== INHBC – Inhibin beta C chain, Homo sapiens ==

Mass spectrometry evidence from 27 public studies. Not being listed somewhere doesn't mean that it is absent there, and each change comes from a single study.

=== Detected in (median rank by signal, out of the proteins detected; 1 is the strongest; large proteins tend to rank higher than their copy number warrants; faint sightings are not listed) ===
- blood plasma; no. 330 of 610 (10 studies, middle half 290 to 460)
- follicular fluid; no. 560 of 980 (1 study)
- surgical drain fluid; no. 740 of 1700 (1 study)
- carotid atherosclerotic plaque; no. 1700 of 4400 (1 study)
- meninges; no. 1700 of 3100 (1 study)
- liver; no. 4300 of 7500 (2 studies, 3700 to 4900)

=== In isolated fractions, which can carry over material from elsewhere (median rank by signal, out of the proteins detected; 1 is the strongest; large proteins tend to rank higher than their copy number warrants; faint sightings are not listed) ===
- blood plasma, depleted of abundant proteins; no. 250 of 1600 (7 studies, 160 to 460)

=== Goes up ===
- delivery vs third trimester of pregnancy [serum from mothers in a mother-infant cohort]: 1.7-fold (n=22)
- active MSC-EV preparations vs platelet lysate EV control [extracellular vesicles from conditioned medium of human bone marrow mesenchymal stromal cells vs extracellular vesicles prepared from unconditioned platelet lysate-supplemented culture medium]: 1.5-fold (n=3)
- subarachnoid hemorrhage vs control [cerebrospinal fluid from human patients]: 3.5-fold (n=4)
- reconditioning with whole blood vs decellularized [tissue-engineered human veins]: 7.1-fold (n=15)

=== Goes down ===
- triple-negative breast tumor vs matched adjacent non-tumor tissue [surgically resected breast tissue from patients with triple-negative breast cancer]: 3.4-fold (n=9)
- postoperative leakage vs no leakage, day 3 after surgery [postoperative abdominal drain fluid from patients after pancreatic surgery]: 1.8-fold (n=14)